# Ser-Gly-Ser

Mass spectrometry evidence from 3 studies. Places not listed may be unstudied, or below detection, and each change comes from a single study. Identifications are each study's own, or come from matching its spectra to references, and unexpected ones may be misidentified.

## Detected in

  jejunum lumen (Homo sapiens)	1 study
  intestinal lumen (Homo sapiens)	1 study
  stool (Homo sapiens)	1 study
  cecal contents (Mus musculus)	1 study
  cecal contents (Mus musculus with Eggerthella lenta)	1 study
  large intestine contents (Mus musculus)	1 study
  large intestine contents (Mus musculus with Eggerthella lenta)	1 study
  small intestine contents (Mus musculus)	1 study
  small intestine contents (Mus musculus with Eggerthella lenta)	1 study